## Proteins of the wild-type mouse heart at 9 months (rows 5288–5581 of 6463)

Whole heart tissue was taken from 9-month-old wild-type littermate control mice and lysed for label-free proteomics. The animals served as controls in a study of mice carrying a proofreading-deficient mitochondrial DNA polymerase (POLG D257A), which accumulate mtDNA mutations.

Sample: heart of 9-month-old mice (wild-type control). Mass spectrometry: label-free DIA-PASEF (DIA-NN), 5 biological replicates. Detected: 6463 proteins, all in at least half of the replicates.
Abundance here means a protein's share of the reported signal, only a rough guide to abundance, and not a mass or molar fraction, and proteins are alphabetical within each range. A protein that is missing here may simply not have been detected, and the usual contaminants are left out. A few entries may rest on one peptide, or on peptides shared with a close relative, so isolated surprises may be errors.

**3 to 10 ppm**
gene,accession,name
25E2,A0AA50Q9H5,Ig Kappa light chain
3110040N11Rik,Q3TDI7,Uncharacterized protein
Abca9,Q8K449,ATP-binding cassette sub-family A member 9
Accs,A2AIG8,1-aminocyclopropane-1-carboxylate synthase-like protein 1
Afg2b,A0A7N9VSG0,ATPase family gene 2 protein homolog B
Agpat4,Q8K4X7,1-acyl-sn-glycerol-3-phosphate acyltransferase delta
Ahsp,Q9CY02,Alpha-hemoglobin-stabilizing protein
Aif1,O70200,Allograft inflammatory factor 1
Ak6,Q8VCP8,Adenylate kinase isoenzyme 6
Akap8l,Q9R0L7,A-kinase anchor protein 8-like
Anapc7,Q9WVM3,Anaphase-promoting complex subunit 7
Ankrd50,F7BE84,Ankyrin repeat domain 50
Ankzf1,Q80UU1,tRNA endonuclease ANKZF1
Ap5z1,Q3U829,AP-5 complex subunit zeta-1
Arap3,Q8R5G7,"Arf-GAP with Rho-GAP domain, ANK repeat and PH domain-containing protein 3"
Arhgap45,Q3TBD2,Rho GTPase-activating protein 45
Arhgef5,E9Q7D5,Rho guanine nucleotide exchange factor 5
Arl2bp,Q9D385,ADP-ribosylation factor-like protein 2-binding protein
Atp1a3,Q6PIC6,Sodium/potassium-transporting ATPase subunit alpha-3
B3gat3,P58158,Galactosylgalactosylxylosylprotein 3-beta-glucuronosyltransferase 3
Baiap2l1,Q9DBJ3,BAR/IMD domain-containing adapter protein 2-like 1
Bcl10,Q9Z0H7,B-cell lymphoma/leukemia 10
Blk,P16277,Tyrosine-protein kinase Blk
Bloc1s2,Q9CWG9,Biogenesis of lysosome-related organelles complex 1 subunit 2
Bptf,E9Q6A7,Bromodomain PHD finger transcription factor
C1qc,Q02105,Complement C1q subcomponent subunit C
C9orf72,Q6DFW0,Guanine nucleotide exchange factor C9orf72 homolog
Calcoco1,Q8CGU1,Calcium-binding and coiled-coil domain-containing protein 1
Ccdc168,A0A571BEV2,Coiled-coil domain containing 168
Ccdc91,Q9D8L5,Coiled-coil domain-containing protein 91
Cd63,P41731,CD63 antigen
Cd74,P04441,H-2 class II histocompatibility antigen gamma chain
Cdc42ep4,Q9JM96,Cdc42 effector protein 4
Ceacam1,P31809,Cell adhesion molecule CEACAM1
Cemip2,Q5FWI3,Cell surface hyaluronidase
Cep43,Q66JX5,Centrosomal protein 43
Cers4,Q9D6J1,Ceramide synthase 4
Ces1b,D3Z5G7,Carboxylic ester hydrolase
Cetn3,O35648,Centrin-3
Chrm2,Q9ERZ4,Muscarinic acetylcholine receptor M2
Cldnd1,Q9CQX5,Claudin domain-containing protein 1
Cma1,P21844,Chymase
Cmtm7,Q9ESD6,CKLF-like MARVEL transmembrane domain-containing protein 7
Cnot2,Q8C5L3,CCR4-NOT transcription complex subunit 2
Cntrl,A2AL36,Centriolin
Cntrob,Q8CB62,Centrobin
Commd1,Q8K4M5,COMM domain-containing protein 1
Cox10,Q8CFY5,"Protoheme IX farnesyltransferase, mitochondrial"
Creb1,Q01147,Cyclic AMP-responsive element-binding protein 1
Csdc2,Q91YQ3,Cold shock domain-containing protein C2
Ctc1,Q5SUQ9,CST complex subunit CTC1
Ctdsp1,P58466,Carboxy-terminal domain RNA polymerase II polypeptide A small phosphatase 1
Ctif,Q6PEE2,CBP80/20-dependent translation initiation factor
Cttnbp2nl,Q99LJ0,CTTNBP2 N-terminal-like protein
Ctu2,Q3U308,Cytoplasmic tRNA 2-thiolation protein 2
Cwc22,Q8C5N3,Pre-mRNA-splicing factor CWC22 homolog
Cyb5d2,Q5SSH8,Neuferricin
Dhrsx,Q8VBZ0,Polyprenol dehydrogenase
Dhx8,A2A4P0,ATP-dependent RNA helicase DHX8
Dnaaf10,Q8BGF3,Dynein axonemal assembly factor 10
Dnajc25,A2ALW5,DnaJ homolog subfamily C member 25
Dnase2,P56542,Deoxyribonuclease-2-alpha
Dram2,Q9CR48,DNA damage-regulated autophagy modulator protein 2
Drap1,Q9D6N5,Dr1-associated corepressor
Dstyk,Q6XUX1,Dual serine/threonine and tyrosine protein kinase
Dynlt3,P56387,Dynein light chain Tctex-type 3
Ebp,P70245,"3-beta-hydroxysteroid-Delta(8),Delta(7)-isomerase"
Ecscr,Q3TZW0,Endothelial cell-specific chemotaxis regulator
Eif1ad,Q3THJ3,Probable RNA-binding protein EIF1AD
Elmo2,Q8BHL5,Engulfment and cell motility protein 2
Emc9,Q9DB76,ER membrane protein complex subunit 9
Emilin2,Q8K482,EMILIN-2
Epb41l1,Q9Z2H5,Band 4.1-like protein 1
Evl,P70429,Ena/VASP-like protein
Exosc4,Q921I9,Exosome complex component RRP41
F8a1,Q00558,40-kDa huntingtin-associated protein
Fastkd5,Q7TMV3,"FAST kinase domain-containing protein 5, mitochondrial"
Fezf2,Q9ESP5,Fez family zinc finger protein 2
Fhip1b,Q3U2I3,FHF complex subunit HOOK-interacting protein 1B
Fibp,Q9JI19,Acidic fibroblast growth factor intracellular-binding protein
Fli1,P26323,Friend leukemia integration 1 transcription factor
Fmod,P50608,Fibromodulin
Foxj3,Q8BUR3,Forkhead box protein J3
Foxo1,Q9R1E0,Forkhead box protein O1
Foxo3,Q9WVH4,Forkhead box protein O3
Frmd4b,Q920B0,FERM domain-containing protein 4B
Gabarapl1,Q8R3R8,Gamma-aminobutyric acid receptor-associated protein-like 1
Galc,P54818,Galactocerebrosidase
Gapdhs,Q64467,"Glyceraldehyde-3-phosphate dehydrogenase, testis-specific"
Gatm,Q9D964,"Glycine amidinotransferase, mitochondrial"
Gm2a,Q60648,Ganglioside GM2 activator
Golm1,Q91XA2,Golgi membrane protein 1
Gosr2,O35166,Golgi SNAP receptor complex member 2
Gpx7,Q99LJ6,Glutathione peroxidase 7
Gtf2a1,Q99PM3,Transcription initiation factor IIA subunit 1
Gtf3c2,Q8BL74,General transcription factor 3C polypeptide 2
Hdac10,Q6P3E7,Polyamine deacetylase HDAC10
Hdac3,O88895,Histone deacetylase 3
Hps6,Q8BLY7,BLOC-2 complex member HPS6
Hykk,Q5U5V2,Hydroxylysine kinase
Ifit2,Q64112,Interferon-induced protein with tetratricopeptide repeats 2
Ighv3-5,A0A0A0MQC1,Immunoglobulin heavy variable 3-5
Igkv13-85,A0A075B666,Immunoglobulin kappa chain variable 13-85
Igkv4-55,A0A0B4J1I9,Immunoglobulin kappa variable 4-55
Igkv4-57-1,A0A075B5M4,Immunoglobulin kappa variable 4-57-1
Igkv4-86,A0A0G2JGE7,Immunoglobulin kappa variable 4-86
Igkv4-91,A0A075B5L2,Immunoglobulin kappa chain variable 4-91
Igkv5-48,P01642,Immunoglobulin kappa variable 5-48
Igkv7-33,P01632,Ig kappa chain V-I region S107A
Igsf1,Q7TQA1,Immunoglobulin superfamily member 1
Inpp4a,Q9EPW0,Inositol polyphosphate-4-phosphatase type I A
Inpp5j,P59644,"Phosphatidylinositol 4,5-bisphosphate 5-phosphatase A"
Ints11,Q9CWS4,Integrator complex subunit 11
Itga8,A2ARA8,Integrin alpha-8
Jmjd6,Q9ERI5,Bifunctional arginine demethylase and lysyl-hydroxylase JMJD6
Kcnj5,P48545,G protein-activated inward rectifier potassium channel 4
Kct2,Q8K201,Keratinocyte-associated transmembrane protein 2
Keap1,Q9Z2X8,Kelch-like ECH-associated protein 1
Kirrel1,Q80W68,Kin of IRRE-like protein 1
Lage3,Q9CR70,EKC/KEOPS complex subunit Lage3
Lrch3,Q8BVU0,DISP complex protein LRCH3
Lsg1,Q3UM18,Large subunit GTPase 1 homolog
Lsm14b,Q8CGC4,Protein LSM14 homolog B
Maged1,Q9QYH6,Melanoma-associated antigen D1
Map3k7,Q62073,Mitogen-activated protein kinase kinase kinase 7
Map4k5,Q8BPM2,Mitogen-activated protein kinase kinase kinase kinase 5
Map6,Q7TSJ2,Microtubule-associated protein 6
Mapda,Q80SY6,N6-Methyl-AMP deaminase
Mblac1,Q8BWY4,Metallo-beta-lactamase domain-containing protein 1
Mcf2l,Q64096,Guanine nucleotide exchange factor DBS
Mcl1,P97287,Induced myeloid leukemia cell differentiation protein Mcl-1 homolog
Mcpt3,P21843,Mast cell protease 3
Mettl15,Q9DCL4,12S rRNA N(4)-cytidine methyltransferase METTL15
Mettl17,Q3U2U7,"Ribosome assembly protein METTL17, mitochondrial"
Mgl2,Q8JZN1,Macrophage galactose N-acetyl-galactosamine specific lectin 2
Micall1,Q8BGT6,MICAL-like protein 1
Mif4gd,Q3UBZ5,MIF4G domain-containing protein
Mlst8,Q9DCJ1,Target of rapamycin complex subunit LST8
Mon1b,Q8BMQ8,Vacuolar fusion protein MON1 homolog B
Mrps18c,Q8R2L5,Small ribosomal subunit protein bS18m
Msrb1,Q9JLC3,Methionine-R-sulfoxide reductase B1
Mterf4,Q8BVN4,"Transcription termination factor 4, mitochondrial"
Mtfmt,Q9D799,"Methionyl-tRNA formyltransferase, mitochondrial"
Mtss1,Q8R1S4,Protein MTSS 1
Mylk3,Q3UIZ8,Myosin light chain kinase 3
Ncbp2,Q9CQ49,Nuclear cap-binding protein subunit 2
Ncoa3,O09000,Nuclear receptor coactivator 3
Ndel1,Q9ERR1,Nuclear distribution protein nudE-like 1
Nectin1,Q9JKF6,Nectin-1
Neo1,P97798,Neogenin
Neu3,Q9JMH7,Sialidase-3
Neurl2,Q9D0S4,Neuralized-like protein 2
Nfia,Q02780,Nuclear factor 1 A-type
Ngrn,Q99KS2,Neugrin
Nhlrc3,Q8CCH2,NHL repeat-containing protein 3
Nhp2,Q9CRB2,H/ACA ribonucleoprotein complex subunit 2
Nlk,O54949,Serine/threonine-protein kinase NLK
Nlrp1b,Q2LKV5,"NACHT, LRR and PYD domains-containing protein 1b allele 3"
Nop10,Q9CQS2,H/ACA ribonucleoprotein complex subunit 3
Npm3,Q9CPP0,Nucleoplasmin-3
Npr1,P18293,Atrial natriuretic peptide receptor 1
Npy,P57774,Pro-neuropeptide Y
Nr5a1,P33242,Steroidogenic factor 1
Nrf1,Q9WU00,Nuclear respiratory factor 1
Nsmce3,Q9CPR8,Non-structural maintenance of chromosomes element 3 homolog
Ntan1,Q64311,Protein N-terminal asparagine amidohydrolase
Nxn,P97346,Nucleoredoxin
Ostc,Q78XF5,Oligosaccharyltransferase complex subunit OSTC
Otud3,B1AZ99,OTU domain-containing protein 3
Parp10,Q8CIE4,Protein mono-ADP-ribosyltransferase PARP10
Pawr,Q925B0,PRKC apoptosis WT1 regulator protein
Pcyox1l,Q8C7K6,Prenylcysteine oxidase 1-like
Pdss2,Q33DR3,All trans-polyprenyl-diphosphate synthase PDSS2
Pdxp,P60487,Chronophin
Pet117,P0DJF2,"Protein PET117 homolog, mitochondrial"
Pih1d1,Q9CQJ2,PIH1 domain-containing protein 1
Pik3c2a,Q61194,Phosphatidylinositol 4-phosphate 3-kinase C2 domain-containing subunit alpha
Pik3cd,O35904,"Phosphatidylinositol 4,5-bisphosphate 3-kinase catalytic subunit delta isoform"
Pip4p1,Q3TWL2,"Type 1 phosphatidylinositol 4,5-bisphosphate 4-phosphatase"
Pja2,Q80U04,E3 ubiquitin-protein ligase Praja-2
Pold2,O35654,DNA polymerase delta subunit 2
Polr2g,P62488,DNA-directed RNA polymerase II subunit RPB7
Pomp,Q9CQT5,Proteasome maturation protein
Pop1,Q8K205,"Processing of 1, ribonuclease P/MRP family, (S. cerevisiae)"
Ppil2,Q9D787,RING-type E3 ubiquitin-protein ligase PPIL2
Ppp1r10,Q80W00,Serine/threonine-protein phosphatase 1 regulatory subunit 10
Ppp2r2d,Q925E7,Serine/threonine-protein phosphatase 2A 55 kDa regulatory subunit B delta isoform
Ppp3cc,P48455,Serine/threonine-protein phosphatase 2B catalytic subunit gamma isoform
Praf2,Q9JIG8,PRA1 family protein 2
Prkag2,Q91WG5,5'-AMP-activated protein kinase subunit gamma-2
Prrc2b,Q7TPM1,Protein PRRC2B
Pstpip2,Q99M15,Proline-serine-threonine phosphatase-interacting protein 2
Ptdss2,Q9Z1X2,Phosphatidylserine synthase 2
Pten,O08586,"Phosphatidylinositol 3,4,5-trisphosphate 3-phosphatase and dual-specificity protein phosphatase PTEN"
Pus10,Q9D3U0,tRNA pseudouridine synthase Pus10
Pus7,Q91VU7,Pseudouridylate synthase 7 homolog
Pwp1,Q99LL5,Periodic tryptophan protein 1 homolog
Qtrt2,B8ZXI1,Queuine tRNA-ribosyltransferase accessory subunit 2
Rac2,Q05144,Ras-related C3 botulinum toxin substrate 2
Rapgef2,Q8CHG7,Rap guanine nucleotide exchange factor 2
Rbbp5,Q8BX09,Retinoblastoma-binding protein 5
Rbm22,Q8BHS3,Pre-mRNA-splicing factor RBM22
Rcan1,Q9JHG6,Calcipressin-1
Relb,Q04863,Transcription factor RelB
Retreg3,Q9CQV4,Reticulophagy regulator 3
Rft1,Q8C3B8,Man(5)GlcNAc(2)-PP-dolichol translocation protein RFT1
Rgl2,Q61193,Ral guanine nucleotide dissociation stimulator-like 2
Rgs6,Q9Z2H2,Regulator of G-protein signaling 6
Rhag,Q9QUT0,Ammonium transporter Rh type A
Rhd,Q8CF94,Blood group Rh(D) polypeptide
Rictor,Q6QI06,Rapamycin-insensitive companion of mTOR
Rint1,Q8BZ36,RAD50-interacting protein 1
Rnf126,Q91YL2,E3 ubiquitin-protein ligase RNF126
Rnf13,O54965,E3 ubiquitin-protein ligase RNF13
Rnf207,Q3V3A7,RING finger protein 207
RO60,O08848,RNA-binding protein Ro60
Rpusd4,Q9CWX4,"Pseudouridylate synthase RPUSD4, mitochondrial"
Rrp1b,Q91YK2,Ribosomal RNA processing protein 1 homolog B
Rxra,P28700,Retinoic acid receptor RXR-alpha
Sbf2,E9PXF8,Myotubularin-related protein 13
Scn7a,B1AYL1,Sodium channel protein type 7 subunit alpha
Scoc,Q78YZ6,Short coiled-coil protein
Selenos,Q9BCZ4,Selenoprotein S
Sf3b4,Q8QZY9,Splicing factor 3B subunit 4
Sf3b6,P59708,Splicing factor 3B subunit 6
Sh3bgrl2,Q8BG73,SH3 domain-binding glutamic acid-rich-like protein 2
Sh3pxd2a,O89032,SH3 and PX domain-containing protein 2A
Slc25a33,Q3TZX3,Solute carrier family 25 member 33
Slc2a3,P32037,"Solute carrier family 2, facilitated glucose transporter member 3"
Slc35f6,Q8VE96,Solute carrier family 35 member F6
Slc7a6os,Q7TPE5,Probable RNA polymerase II nuclear localization protein SLC7A6OS
Snx14,Q8BHY8,Sorting nexin-14
Snx33,Q4VAA7,Sorting nexin-33
Spns1,Q8R0G7,Protein spinster homolog 1
Ssh3,Q8K330,Protein phosphatase Slingshot homolog 3
Stk25,Q9Z2W1,Serine/threonine-protein kinase 25
Strip2,Q8C9H6,Striatin-interacting proteins 2
Sumf1,Q8R0F3,Formylglycine-generating enzyme
Supt4h1a/Supt4h1b,P63271,Transcription elongation factor SPT4-A
Surf6,P70279,Surfeit locus protein 6
Svip,Q3UZP4,Small VCP/p97-interacting protein
Syne3,Q4FZC9,Nesprin-3
Taf5,Q8C092,Transcription initiation factor TFIID subunit 5
Tdrp,Q8C5P7,Testis development-related protein
Tes,Q3ULB1,Testin
Thg1l,Q9CY52,Probable tRNA(His) guanylyltransferase
Tia1,P52912,Cytotoxic granule associated RNA binding protein TIA1
Timp3,P39876,Metalloproteinase inhibitor 3
Tk2,Q9R088,"Thymidine kinase 2, mitochondrial"
Tma16,Q9CR02,Translation machinery-associated protein 16
Tmcc3,Q8R310,Transmembrane and coiled-coil domain protein 3
Tmem168,Q91VX9,Transmembrane protein 168
Tmem242,Q8VCR3,Transmembrane protein 242
Tmem256,Q5F285,Transmembrane protein 256
Tmem38b,Q9DAV9,Trimeric intracellular cation channel type B
Tmem63a,Q91YT8,Mechanosensitive cation channel TMEM63A
Tmem87a,Q8BXN9,Transmembrane protein 87A
Tmppe,D3Z286,Transmembrane protein with metallophosphoesterase domain
Tor1a,Q9ER39,Torsin-1A
Tp53bp2,Q8CG79,Apoptosis-stimulating of p53 protein 2
Trak2,Q6P9N8,"Trafficking protein, kinesin binding 2"
Trim23,Q8BGX0,E3 ubiquitin-protein ligase TRIM23
Trim32,Q8CH72,E3 ubiquitin-protein ligase TRIM32
Trim56,Q80VI1,E3 ubiquitin-protein ligase TRIM56
Trip6,Q9Z1Y4,Thyroid receptor-interacting protein 6
Trmt1,Q3TX08,tRNA (guanine(26)-N(2))-dimethyltransferase
Trmt2a,Q8BNV1,tRNA (uracil-5-)-methyltransferase homolog A
Tspan15,F7BWT7,Tetraspanin-15
Ttc39c,Q8VE09,Tetratricopeptide repeat protein 39C
Uaca,Q8CGB3,Uveal autoantigen with coiled-coil domains and ankyrin repeats
Ube2g2,P60605,Ubiquitin-conjugating enzyme E2 G2
Ube2j2,Q6P073,Ubiquitin-conjugating enzyme E2 J2
Ube2q1,Q7TSS2,Ubiquitin-conjugating enzyme E2 Q1
Ufsp1,Q9CZP0,Ufm1-specific protease 1
Ugt1a9,Q62452,UDP-glucuronosyltransferase 1A9
Ulk1,O70405,Serine/threonine-protein kinase ULK1
Unc119b,Q8C4B4,Protein unc-119 homolog B
Upp1,P52624,Uridine phosphorylase 1
Usf2,Q64705,Upstream stimulatory factor 2
Usp12,Q9D9M2,Ubiquitin carboxyl-terminal hydrolase 12
Usp2,O88623,Ubiquitin carboxyl-terminal hydrolase 2
Utp4,Q8R2N2,U3 small nucleolar RNA-associated protein 4 homolog
Uvrag,Q8K245,UV radiation resistance-associated protein
Wdfy3,Q6VNB8,WD repeat and FYVE domain-containing protein 3
Wdr6,Q99ME2,tRNA (34-2'-O)-methyltransferase regulator WDR6
Wls,Q6DID7,Protein wntless homolog
Ybx2,A0A0A0MQD2,Y box protein 2
Yipf4,Q8C407,Protein YIPF4
Ypel5,P62700,Protein yippee-like 5
Zdhhc17,Q80TN5,Palmitoyltransferase ZDHHC17
Znf830,Q8R1N0,Zinc finger protein 830
Zng1,Q8VEH6,Zinc-regulated GTPase metalloprotein activator 1
Znrf2,Q71FD5,E3 ubiquitin-protein ligase ZNRF2
Zyg11b,Q3UFS0,Protein zyg-11 homolog B